# Arabidopsis thaliana AMT2, Ammonium transporter 2

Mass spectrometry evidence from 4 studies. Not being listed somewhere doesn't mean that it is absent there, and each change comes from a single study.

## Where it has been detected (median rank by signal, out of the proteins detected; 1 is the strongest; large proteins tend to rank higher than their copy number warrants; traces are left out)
leaf trichomes; rank 630 of 940 (1 study)
whole plant; rank 3200 of 4600 (1 study)

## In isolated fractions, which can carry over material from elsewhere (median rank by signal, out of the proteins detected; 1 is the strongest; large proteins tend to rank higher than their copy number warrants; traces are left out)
root, plasma membrane; rank 1400 of 4800 (1 study)

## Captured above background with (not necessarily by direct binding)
YFP-RH3 pull-down vs untransformed control, Pst DC3000 hrcC- inoculated [anti-GFP pull-downs from leaves of adult Arabidopsis thaliana plants inoculated with Pseudomonas syringae pv. tomato DC3000 hrcC-]: quantified only in RH3 hrcC- (n=3)
YFP-RH3 pull-down vs untransformed control, Pst DC3000 (HopZ1a) inoculated [anti-GFP pull-downs from leaves of adult Arabidopsis thaliana plants inoculated with Pseudomonas syringae pv. tomato DC3000 (HopZ1a)]: quantified only in RH3 HopZ1a (n=3)